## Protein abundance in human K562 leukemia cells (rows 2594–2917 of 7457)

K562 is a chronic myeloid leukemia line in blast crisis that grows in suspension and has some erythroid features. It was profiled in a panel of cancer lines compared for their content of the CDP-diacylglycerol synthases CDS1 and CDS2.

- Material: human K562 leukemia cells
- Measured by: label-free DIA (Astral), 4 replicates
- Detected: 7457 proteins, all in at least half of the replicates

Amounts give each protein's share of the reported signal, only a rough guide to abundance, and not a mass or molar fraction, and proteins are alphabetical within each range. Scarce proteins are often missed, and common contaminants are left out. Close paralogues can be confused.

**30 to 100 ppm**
{"Gene": "ABCB10", "Name": "ATP-binding cassette sub-family B member 10, mitochondrial"}
{"Gene": "ACAA1", "Name": "3-ketoacyl-CoA thiolase, peroxisomal"}
{"Gene": "ACAP2", "Name": "Arf-GAP with coiled-coil, ANK repeat and PH domain-containing protein 2"}
{"Gene": "ACBD3", "Name": "Golgi resident protein GCP60"}
{"Gene": "ADO", "Name": "2-aminoethanethiol dioxygenase"}
{"Gene": "AGFG1", "Name": "Arf-GAP domain and FG repeat-containing protein 1"}
{"Gene": "AGPAT5", "Name": "1-acyl-sn-glycerol-3-phosphate acyltransferase epsilon"}
{"Gene": "AGTRAP", "Name": "Type-1 angiotensin II receptor-associated protein"}
{"Gene": "AHCTF1", "Name": "Protein ELYS"}
{"Gene": "AKR1D1", "Name": "Aldo-keto reductase family 1 member D1"}
{"Gene": "ALDH5A1", "Name": "Succinate-semialdehyde dehydrogenase, mitochondrial"}
{"Gene": "ALG1", "Name": "Chitobiosyldiphosphodolichol beta-mannosyltransferase"}
{"Gene": "ALG5", "Name": "Dolichyl-phosphate beta-glucosyltransferase"}
{"Gene": "ALG8", "Name": "Dolichyl pyrophosphate Glc1Man9GlcNAc2 alpha-1,3-glucosyltransferase"}
{"Gene": "ANXA6", "Name": "Annexin A6"}
{"Gene": "AP2A2", "Name": "AP-2 complex subunit alpha-2"}
{"Gene": "AP2B1", "Name": "AP-2 complex subunit beta"}
{"Gene": "AP3M1", "Name": "AP-3 complex subunit mu-1"}
{"Gene": "AP3S1", "Name": "AP-3 complex subunit sigma-1"}
{"Gene": "APOOL", "Name": "MICOS complex subunit MIC27"}
{"Gene": "ARAF", "Name": "Serine/threonine-protein kinase A-Raf"}
{"Gene": "ARHGAP6", "Name": "Rho GTPase-activating protein 6"}
{"Gene": "ARL1", "Name": "ADP-ribosylation factor-like protein 1"}
{"Gene": "ARMC1", "Name": "Armadillo repeat-containing protein 1"}
{"Gene": "ARRB1", "Name": "Beta-arrestin-1"}
{"Gene": "ASAH1", "Name": "Acid ceramidase"}
{"Gene": "ASCC1", "Name": "Activating signal cointegrator 1 complex subunit 1"}
{"Gene": "ASF1B", "Name": "Histone chaperone ASF1B"}
{"Gene": "ATP2B4", "Name": "Plasma membrane calcium-transporting ATPase 4"}
{"Gene": "BCR", "Name": "Breakpoint cluster region protein"}
{"Gene": "BCS1L", "Name": "Mitochondrial chaperone BCS1"}
{"Gene": "BNIP1", "Name": "Vesicle transport protein SEC20"}
{"Gene": "BTAF1", "Name": "TATA-binding protein-associated factor 172"}
{"Gene": "C1D", "Name": "Nuclear nucleic acid-binding protein C1D"}
{"Gene": "CBR1", "Name": "Carbonyl reductase [NADPH] 1"}
{"Gene": "CCNB2", "Name": "G2/mitotic-specific cyclin-B2"}
{"Gene": "CCNT1", "Name": "Cyclin-T1"}
{"Gene": "CCNY", "Name": "Cyclin-Y"}
{"Gene": "CCS", "Name": "Copper chaperone for superoxide dismutase"}
{"Gene": "CDC123", "Name": "Translation initiation factor eIF2 assembly protein"}
{"Gene": "CDC27", "Name": "Cell division cycle protein 27 homolog"}
{"Gene": "CDCA5", "Name": "Sororin"}
{"Gene": "CDIPT", "Name": "CDP-diacylglycerol--inositol 3-phosphatidyltransferase"}
{"Gene": "CDK11B", "Name": "Cyclin-dependent kinase 11B"}
{"Gene": "CDK4", "Name": "Cyclin-dependent kinase 4"}
{"Gene": "CENPV", "Name": "Centromere protein V"}
{"Gene": "CEP43", "Name": "Centrosomal protein 43"}
{"Gene": "CFAP298", "Name": "Cilia- and flagella-associated protein 298"}
{"Gene": "CFDP1", "Name": "Craniofacial development protein 1"}
{"Gene": "CHAMP1", "Name": "Chromosome alignment-maintaining phosphoprotein 1"}
{"Gene": "CHD1", "Name": "Chromodomain-helicase-DNA-binding protein 1"}
{"Gene": "CIP2A", "Name": "Protein CIP2A"}
{"Gene": "CLASP2", "Name": "CLIP-associating protein 2"}
{"Gene": "CMTR1", "Name": "Cap-specific mRNA (nucleoside-2'-O-)-methyltransferase 1"}
{"Gene": "COG5", "Name": "Conserved oligomeric Golgi complex subunit 5"}
{"Gene": "COQ9", "Name": "Ubiquinone biosynthesis protein COQ9, mitochondrial"}
{"Gene": "CPT2", "Name": "Carnitine O-palmitoyltransferase 2, mitochondrial"}
{"Gene": "CRYZL1", "Name": "Quinone oxidoreductase-like protein 1"}
{"Gene": "CT55", "Name": "Cancer/testis antigen 55"}
{"Gene": "CTSH", "Name": "Pro-cathepsin H"}
{"Gene": "CTU1", "Name": "Cytoplasmic tRNA 2-thiolation protein 1"}
{"Gene": "CTU2", "Name": "Cytoplasmic tRNA 2-thiolation protein 2"}
{"Gene": "CUL4A", "Name": "Cullin-4A"}
{"Gene": "DCAF7", "Name": "DDB1- and CUL4-associated factor 7"}
{"Gene": "DDX20", "Name": "Probable ATP-dependent RNA helicase DDX20"}
{"Gene": "DDX24", "Name": "ATP-dependent RNA helicase DDX24"}
{"Gene": "DEF6", "Name": "Differentially expressed in FDCP 6 homolog"}
{"Gene": "DERPC", "Name": "Decreased expression in renal and prostate cancer protein"}
{"Gene": "DHRS2", "Name": "Dehydrogenase/reductase SDR family member 2, mitochondrial"}
{"Gene": "DLG1", "Name": "Disks large homolog 1"}
{"Gene": "DNASE2", "Name": "Deoxyribonuclease-2-alpha"}
{"Gene": "DOLPP1", "Name": "Dolichyldiphosphatase 1"}
{"Gene": "DPAGT1", "Name": "UDP-N-acetylglucosamine--dolichyl-phosphate N-acetylglucosaminephosphotransferase"}
{"Gene": "DPF2", "Name": "Zinc finger protein ubi-d4"}
{"Gene": "DPH5", "Name": "Diphthine methyl ester synthase"}
{"Gene": "DTD1", "Name": "D-aminoacyl-tRNA deacylase 1"}
{"Gene": "DUSP12", "Name": "Dual specificity protein phosphatase 12"}
{"Gene": "DUSP3", "Name": "Dual specificity protein phosphatase 3"}
{"Gene": "EIF2D", "Name": "Eukaryotic translation initiation factor 2D"}
{"Gene": "EMC10", "Name": "ER membrane protein complex subunit 10"}
{"Gene": "EMC4", "Name": "ER membrane protein complex subunit 4"}
{"Gene": "EMC8", "Name": "ER membrane protein complex subunit 8"}
{"Gene": "EML2", "Name": "Echinoderm microtubule-associated protein-like 2"}
{"Gene": "EPS15L1", "Name": "Epidermal growth factor receptor substrate 15-like 1"}
{"Gene": "ERLIN1", "Name": "Erlin-1"}
{"Gene": "EXOC8", "Name": "Exocyst complex component 8"}
{"Gene": "FAM120A", "Name": "Constitutive coactivator of PPAR-gamma-like protein 1"}
{"Gene": "FRRS1", "Name": "Ferric-chelate reductase 1"}
{"Gene": "FXR2", "Name": "RNA-binding protein FXR2"}
{"Gene": "GALNT7", "Name": "N-acetylgalactosaminyltransferase 7"}
{"Gene": "GATAD2B", "Name": "Transcriptional repressor p66-beta"}
{"Gene": "GATB", "Name": "Glutamyl-tRNA(Gln) amidotransferase subunit B, mitochondrial"}
{"Gene": "GCDH", "Name": "Glutaryl-CoA dehydrogenase, mitochondrial"}
{"Gene": "GIGYF2", "Name": "GRB10-interacting GYF protein 2"}
{"Gene": "GLG1", "Name": "Golgi apparatus protein 1"}
{"Gene": "GLRX5", "Name": "Glutaredoxin-related protein 5, mitochondrial"}
{"Gene": "GLYR1", "Name": "Cytokine-like nuclear factor N-PAC"}
{"Gene": "GMPPA", "Name": "Mannose-1-phosphate guanylyltransferase regulatory subunit alpha"}
{"Gene": "GNAI2", "Name": "Guanine nucleotide-binding protein G(i) subunit alpha-2"}
{"Gene": "GOLT1B", "Name": "Vesicle transport protein GOT1B"}
{"Gene": "GOSR1", "Name": "Golgi SNAP receptor complex member 1"}
{"Gene": "GPALPP1", "Name": "GPALPP motifs-containing protein 1"}
{"Gene": "GPD1L", "Name": "Glycerol-3-phosphate dehydrogenase 1-like protein"}
{"Gene": "GPD2", "Name": "Glycerol-3-phosphate dehydrogenase, mitochondrial"}
{"Gene": "GTF2E2", "Name": "Transcription initiation factor IIE subunit beta"}
{"Gene": "GTF2H2/GTF2H2C", "Name": "General transcription factor IIH subunit 2"}
{"Gene": "GTF3C4", "Name": "General transcription factor 3C polypeptide 4"}
{"Gene": "GTPBP10", "Name": "GTP-binding protein 10"}
{"Gene": "H1-3", "Name": "Histone H1.3"}
{"Gene": "HDDC3", "Name": "Guanosine-3',5'-bis(diphosphate) 3'-pyrophosphohydrolase MESH1"}
{"Gene": "HDGFL3", "Name": "Hepatoma-derived growth factor-related protein 3"}
{"Gene": "HMCES", "Name": "Abasic site processing protein HMCES"}
{"Gene": "HMG20A", "Name": "High mobility group protein 20A"}
{"Gene": "HMGCS1", "Name": "Hydroxymethylglutaryl-CoA synthase, cytoplasmic"}
{"Gene": "HMMR", "Name": "Hyaluronan mediated motility receptor"}
{"Gene": "HPCAL1", "Name": "Hippocalcin-like protein 1"}
{"Gene": "HPF1", "Name": "Histone PARylation factor 1"}
{"Gene": "HS2ST1", "Name": "Heparan sulfate 2-O-sulfotransferase 1"}
{"Gene": "HTRA2", "Name": "Serine protease HTRA2, mitochondrial"}
{"Gene": "IFT25", "Name": "Intraflagellar transport protein 25 homolog"}
{"Gene": "IKBKG", "Name": "NF-kappa-B essential modulator"}
{"Gene": "INCENP", "Name": "Inner centromere protein"}
{"Gene": "INTS13", "Name": "Integrator complex subunit 13"}
{"Gene": "IRF2BP2", "Name": "Interferon regulatory factor 2-binding protein 2"}
{"Gene": "ITGB5", "Name": "Integrin beta-5"}
{"Gene": "JUND", "Name": "Transcription factor JunD"}
{"Gene": "KCMF1", "Name": "E3 ubiquitin-protein ligase KCMF1"}
{"Gene": "KDM3B", "Name": "Lysine-specific demethylase 3B"}
{"Gene": "KEAP1", "Name": "Kelch-like ECH-associated protein 1"}
{"Gene": "KIF21A", "Name": "Kinesin-like protein KIF21A"}
{"Gene": "KIF4A", "Name": "Chromosome-associated kinesin KIF4A"}
{"Gene": "KIFBP", "Name": "KIF-binding protein"}
{"Gene": "KLHDC4", "Name": "Kelch domain-containing protein 4"}
{"Gene": "KNSTRN", "Name": "Small kinetochore-associated protein"}
{"Gene": "KPNA1", "Name": "Importin subunit alpha-5"}
{"Gene": "KPNA3", "Name": "Importin subunit alpha-4"}
{"Gene": "LAMTOR3", "Name": "Ragulator complex protein LAMTOR3"}
{"Gene": "LIN7C", "Name": "Protein lin-7 homolog C"}
{"Gene": "LRPAP1", "Name": "Alpha-2-macroglobulin receptor-associated protein"}
{"Gene": "LRRC57", "Name": "Leucine-rich repeat-containing protein 57"}
{"Gene": "LRWD1", "Name": "Leucine-rich repeat and WD repeat-containing protein 1"}
{"Gene": "LSM14B", "Name": "Protein LSM14 homolog B"}
{"Gene": "LSR", "Name": "Lipolysis-stimulated lipoprotein receptor"}
{"Gene": "LTV1", "Name": "Protein LTV1 homolog"}
{"Gene": "LYPLAL1", "Name": "Lysophospholipase-like protein 1"}
{"Gene": "MAGEC2", "Name": "Melanoma-associated antigen C2"}
{"Gene": "MANF", "Name": "Mesencephalic astrocyte-derived neurotrophic factor"}
{"Gene": "MAPRE2", "Name": "Microtubule-associated protein RP/EB family member 2"}
{"Gene": "MAVS", "Name": "Mitochondrial antiviral-signaling protein"}
{"Gene": "MAX", "Name": "Protein max"}
{"Gene": "MAZ", "Name": "Myc-associated zinc finger protein"}
{"Gene": "MCAM", "Name": "Cell surface glycoprotein MUC18"}
{"Gene": "MCCC1", "Name": "Methylcrotonoyl-CoA carboxylase subunit alpha, mitochondrial"}
{"Gene": "MCM3AP", "Name": "Germinal-center associated nuclear protein"}
{"Gene": "MDC1", "Name": "Mediator of DNA damage checkpoint protein 1"}
{"Gene": "ME1", "Name": "NADP-dependent malic enzyme"}
{"Gene": "METTL2B", "Name": "tRNA N(3)-cytidine methyltransferase METTL2B"}
{"Gene": "METTL3", "Name": "N(6)-adenosine-methyltransferase catalytic subunit METTL3"}
{"Gene": "MMUT", "Name": "Methylmalonyl-CoA mutase, mitochondrial"}
{"Gene": "MNAT1", "Name": "CDK-activating kinase assembly factor MAT1"}
{"Gene": "MRPL20", "Name": "Large ribosomal subunit protein bL20m"}
{"Gene": "MRPL28", "Name": "Large ribosomal subunit protein bL28m"}
{"Gene": "MRPL30", "Name": "Large ribosomal subunit protein uL30m"}
{"Gene": "MRPL51", "Name": "Large ribosomal subunit protein mL51"}
{"Gene": "MRPL54", "Name": "Large ribosomal subunit protein mL54"}
{"Gene": "MRPS21", "Name": "Small ribosomal subunit protein bS21m"}
{"Gene": "MRPS5", "Name": "Small ribosomal subunit protein uS5m"}
{"Gene": "MRRF", "Name": "Ribosome-recycling factor, mitochondrial"}
{"Gene": "MYO1C", "Name": "Unconventional myosin-Ic"}
{"Gene": "NACA4P", "Name": "Putative nascent polypeptide-associated complex subunit alpha-like protein"}
{"Gene": "NCDN", "Name": "Neurochondrin"}
{"Gene": "NCSTN", "Name": "Nicastrin"}
{"Gene": "NDUFB7", "Name": "NADH dehydrogenase [ubiquinone] 1 beta subcomplex subunit 7"}
{"Gene": "NENF", "Name": "Neudesin"}
{"Gene": "NIPSNAP3A", "Name": "Protein NipSnap homolog 3A"}
{"Gene": "NME7", "Name": "Nucleoside diphosphate kinase homolog 7"}
{"Gene": "NMI", "Name": "N-myc-interactor"}
{"Gene": "NOL9", "Name": "Polynucleotide 5'-hydroxyl-kinase NOL9"}
{"Gene": "NT5DC1", "Name": "5'-nucleotidase domain-containing protein 1"}
{"Gene": "NUBP2", "Name": "Cytosolic Fe-S cluster assembly factor NUBP2"}
{"Gene": "NUMB", "Name": "Protein numb homolog"}
{"Gene": "OGFOD1", "Name": "Prolyl 3-hydroxylase OGFOD1"}
{"Gene": "OGFR", "Name": "Opioid growth factor receptor"}
{"Gene": "OGT", "Name": "UDP-N-acetylglucosamine--peptide N-acetylglucosaminyltransferase 110 kDa subunit"}
{"Gene": "OSBPL8", "Name": "Oxysterol-binding protein-related protein 8"}
{"Gene": "OTULIN", "Name": "Ubiquitin thioesterase otulin"}
{"Gene": "PANK4", "Name": "4'-phosphopantetheine phosphatase"}
{"Gene": "PAXBP1", "Name": "PAX3- and PAX7-binding protein 1"}
{"Gene": "PCID2", "Name": "PCI domain-containing protein 2"}
{"Gene": "PCM1", "Name": "Pericentriolar material 1 protein"}
{"Gene": "PDXDC1", "Name": "Pyridoxal-dependent decarboxylase domain-containing protein 1"}
{"Gene": "PEF1", "Name": "Peflin"}
{"Gene": "PEPD", "Name": "Xaa-Pro dipeptidase"}
{"Gene": "PFDN6", "Name": "Prefoldin subunit 6"}
{"Gene": "PIP4K2C", "Name": "Phosphatidylinositol 5-phosphate 4-kinase type-2 gamma"}
{"Gene": "PLAA", "Name": "Phospholipase A-2-activating protein"}
{"Gene": "PLCH1", "Name": "1-phosphatidylinositol 4,5-bisphosphate phosphodiesterase eta-1"}
{"Gene": "PLIN2", "Name": "Perilipin-2"}
{"Gene": "PLOD1", "Name": "Procollagen-lysine,2-oxoglutarate 5-dioxygenase 1"}
{"Gene": "POLD2", "Name": "DNA polymerase delta subunit 2"}
{"Gene": "POLR1G", "Name": "DNA-directed RNA polymerase I subunit RPA34"}
{"Gene": "POLR3B", "Name": "DNA-directed RNA polymerase III subunit RPC2"}
{"Gene": "PPM1A", "Name": "Protein phosphatase 1A"}
{"Gene": "PPP1R11", "Name": "E3 ubiquitin-protein ligase PPP1R11"}
{"Gene": "PPP1R9B", "Name": "Neurabin-2"}
{"Gene": "PREPL", "Name": "Prolyl endopeptidase-like"}
{"Gene": "PRKACA", "Name": "cAMP-dependent protein kinase catalytic subunit alpha"}
{"Gene": "PRKCA", "Name": "Protein kinase C alpha type"}
{"Gene": "PRKCD", "Name": "Protein kinase C delta type"}
{"Gene": "PSME4", "Name": "Proteasome activator complex subunit 4"}
{"Gene": "PTPN18", "Name": "Tyrosine-protein phosphatase non-receptor type 18"}
{"Gene": "PYCR3", "Name": "Pyrroline-5-carboxylate reductase 3"}
{"Gene": "QRICH1", "Name": "Transcriptional regulator QRICH1"}
{"Gene": "RAB24", "Name": "Ras-related protein Rab-24"}
{"Gene": "RAB31", "Name": "Ras-related protein Rab-31"}
{"Gene": "RAB32", "Name": "Ras-related protein Rab-32"}
{"Gene": "RABL3", "Name": "Rab-like protein 3"}
{"Gene": "RACGAP1", "Name": "Rac GTPase-activating protein 1"}
{"Gene": "RANBP9", "Name": "Ran-binding protein 9"}
{"Gene": "RAP1GDS1", "Name": "Rap1 GTPase-GDP dissociation stimulator 1"}
{"Gene": "RBM41", "Name": "RNA-binding protein 41"}
{"Gene": "RBM42", "Name": "RNA-binding protein 42"}
{"Gene": "RCN2", "Name": "Reticulocalbin-2"}
{"Gene": "RCSD1", "Name": "CapZ-interacting protein"}
{"Gene": "RDH10", "Name": "Retinol dehydrogenase 10"}
{"Gene": "REPS1", "Name": "RalBP1-associated Eps domain-containing protein 1"}
{"Gene": "RIC8A", "Name": "Chaperone Ric-8A"}
{"Gene": "RIMOC1", "Name": "RAB7A-interacting MON1-CCZ1 complex subunit 1"}
{"Gene": "RING1", "Name": "E3 ubiquitin-protein ligase RING1"}
{"Gene": "RMC1", "Name": "Regulator of MON1-CCZ1 complex"}
{"Gene": "RNASET2", "Name": "Ribonuclease T2"}
{"Gene": "RNF214", "Name": "RING finger protein 214"}
{"Gene": "RNF40", "Name": "E3 ubiquitin-protein ligase BRE1B"}
{"Gene": "RPAP1", "Name": "RNA polymerase II-associated protein 1"}
{"Gene": "RPF1", "Name": "Ribosome production factor 1"}
{"Gene": "RPP25L", "Name": "Ribonuclease P protein subunit p25-like protein"}
{"Gene": "RPS19BP1", "Name": "Active regulator of SIRT1"}
{"Gene": "RPS6KB2", "Name": "Ribosomal protein S6 kinase beta-2"}
{"Gene": "RPUSD2", "Name": "Pseudouridylate synthase RPUSD2"}
{"Gene": "RRAS2", "Name": "Ras-related protein R-Ras2"}
{"Gene": "RUFY1", "Name": "RUN and FYVE domain-containing protein 1"}
{"Gene": "RUNX1", "Name": "Runt-related transcription factor 1"}
{"Gene": "SAP30BP", "Name": "SAP30-binding protein"}
{"Gene": "SARS2", "Name": "Serine--tRNA ligase, mitochondrial"}
{"Gene": "SCAF8", "Name": "SR-related and CTD-associated factor 8"}
{"Gene": "SCD", "Name": "Stearoyl-CoA desaturase"}
{"Gene": "SCFD2", "Name": "Sec1 family domain-containing protein 2"}
{"Gene": "SCYL1", "Name": "N-terminal kinase-like protein"}
{"Gene": "SCYL2", "Name": "SCY1-like protein 2"}
{"Gene": "SDAD1", "Name": "Protein SDA1 homolog"}
{"Gene": "SDCBP", "Name": "Syntenin-1"}
{"Gene": "SENP3", "Name": "Sentrin-specific protease 3"}
{"Gene": "SEPHS1", "Name": "Selenide, water dikinase 1"}
{"Gene": "SH3BGR", "Name": "SH3 domain-binding glutamic acid-rich protein"}
{"Gene": "SHC1", "Name": "SHC-transforming protein 1"}
{"Gene": "SIPA1", "Name": "Signal-induced proliferation-associated protein 1"}
{"Gene": "SLBP", "Name": "Histone RNA hairpin-binding protein"}
{"Gene": "SLC25A20", "Name": "Mitochondrial carnitine/acylcarnitine carrier protein"}
{"Gene": "SLC25A21", "Name": "Mitochondrial 2-oxodicarboxylate carrier"}
{"Gene": "SLC27A2", "Name": "Long-chain fatty acid transport protein 2"}
{"Gene": "SLC35A4", "Name": "SLC35A4 upstream open reading frame protein"}
{"Gene": "SLC39A14", "Name": "Metal cation symporter ZIP14"}
{"Gene": "SLC4A1AP", "Name": "Kanadaptin"}
{"Gene": "SMAD2", "Name": "Mothers against decapentaplegic homolog 2"}
{"Gene": "SMYD5", "Name": "Protein-lysine N-trimethyltransferase SMYD5"}
{"Gene": "SNF8", "Name": "Vacuolar-sorting protein SNF8"}
{"Gene": "SPAST", "Name": "Spastin"}
{"Gene": "SPOUT1", "Name": "28S rRNA (uridine-N(3))-methyltransferase"}
{"Gene": "SPTAN1", "Name": "Spectrin alpha chain, non-erythrocytic 1"}
{"Gene": "SPTB", "Name": "Spectrin beta chain, erythrocytic"}
{"Gene": "SREK1", "Name": "Splicing regulatory glutamine/lysine-rich protein 1"}
{"Gene": "SSU72", "Name": "RNA polymerase II subunit A C-terminal domain phosphatase SSU72"}
{"Gene": "STAT2", "Name": "Signal transducer and activator of transcription 2"}
{"Gene": "STOML3", "Name": "Stomatin-like protein 3"}
{"Gene": "SUGP2", "Name": "SURP and G-patch domain-containing protein 2"}
{"Gene": "SUN1", "Name": "SUN domain-containing protein 1"}
{"Gene": "SUPT6H", "Name": "Transcription elongation factor SPT6"}
{"Gene": "SUZ12", "Name": "Polycomb protein SUZ12"}
{"Gene": "SYVN1", "Name": "E3 ubiquitin-protein ligase synoviolin"}
{"Gene": "TAOK3", "Name": "Serine/threonine-protein kinase TAO3"}
{"Gene": "TARS2", "Name": "Threonine--tRNA ligase, mitochondrial"}
{"Gene": "TBC1D10B", "Name": "TBC1 domain family member 10B"}
{"Gene": "TDP2", "Name": "Tyrosyl-DNA phosphodiesterase 2"}
{"Gene": "TELO2", "Name": "Telomere length regulation protein TEL2 homolog"}
{"Gene": "TFB1M", "Name": "Dimethyladenosine transferase 1, mitochondrial"}
{"Gene": "TIMM17B", "Name": "Mitochondrial import inner membrane translocase subunit Tim17-B"}
{"Gene": "TIPIN", "Name": "TIMELESS-interacting protein"}
{"Gene": "TM9SF4", "Name": "Transmembrane 9 superfamily member 4"}
{"Gene": "TMBIM6", "Name": "Bax inhibitor 1"}
{"Gene": "TMED1", "Name": "Transmembrane emp24 domain-containing protein 1"}
{"Gene": "TMX2", "Name": "Thioredoxin-related transmembrane protein 2"}
{"Gene": "TNPO2", "Name": "Transportin-2"}
{"Gene": "TRIM33", "Name": "E3 ubiquitin-protein ligase TRIM33"}
{"Gene": "TRIP4", "Name": "Activating signal cointegrator 1"}
{"Gene": "TRMT1L", "Name": "tRNA (guanine(27)-N(2))-dimethyltransferase"}
{"Gene": "TYK2", "Name": "Non-receptor tyrosine-protein kinase TYK2"}
{"Gene": "UBAP2", "Name": "Ubiquitin-associated protein 2"}
{"Gene": "UCK2", "Name": "Uridine-cytidine kinase 2"}
{"Gene": "USP24", "Name": "Ubiquitin carboxyl-terminal hydrolase 24"}
{"Gene": "USP25", "Name": "Ubiquitin carboxyl-terminal hydrolase 25"}
{"Gene": "USP8", "Name": "Ubiquitin carboxyl-terminal hydrolase 8"}
{"Gene": "UTP11", "Name": "Probable U3 small nucleolar RNA-associated protein 11"}
{"Gene": "UTP4", "Name": "U3 small nucleolar RNA-associated protein 4 homolog"}
{"Gene": "UTP6", "Name": "U3 small nucleolar RNA-associated protein 6 homolog"}
{"Gene": "VCX/VCX3B/VCX2/…", "Name": "Variable charge X-linked protein 1"}
{"Gene": "VKORC1L1", "Name": "Vitamin K epoxide reductase complex subunit 1-like protein 1"}
{"Gene": "VPS36", "Name": "Vacuolar protein-sorting-associated protein 36"}
{"Gene": "VPS45", "Name": "Vacuolar protein sorting-associated protein 45"}
{"Gene": "WDHD1", "Name": "WD repeat and HMG-box DNA-binding protein 1"}
{"Gene": "WDR33", "Name": "pre-mRNA 3' end processing protein WDR33"}
{"Gene": "WDR55", "Name": "WD repeat-containing protein 55"}
{"Gene": "WDR75", "Name": "WD repeat-containing protein 75"}
{"Gene": "WNK1", "Name": "Serine/threonine-protein kinase WNK1"}
{"Gene": "WTAP", "Name": "Pre-mRNA-splicing regulator WTAP"}
{"Gene": "YDJC", "Name": "Carbohydrate deacetylase"}
{"Gene": "YRDC", "Name": "Threonylcarbamoyl-AMP synthase"}
{"Gene": "ZC3H4", "Name": "Zinc finger CCCH domain-containing protein 4"}
{"Gene": "ZC3H7A", "Name": "Zinc finger CCCH domain-containing protein 7A"}
{"Gene": "ZC3HC1", "Name": "Zinc finger C3HC-type protein 1"}
{"Gene": "ZCCHC8", "Name": "Zinc finger CCHC domain-containing protein 8"}
{"Gene": "ZNF22", "Name": "Zinc finger protein 22"}
{"Gene": "ZNF512", "Name": "Zinc finger protein 512"}
{"Gene": "ZNF706", "Name": "Zinc finger protein 706"}
{"Gene": "ZNRD2", "Name": "Protein ZNRD2"}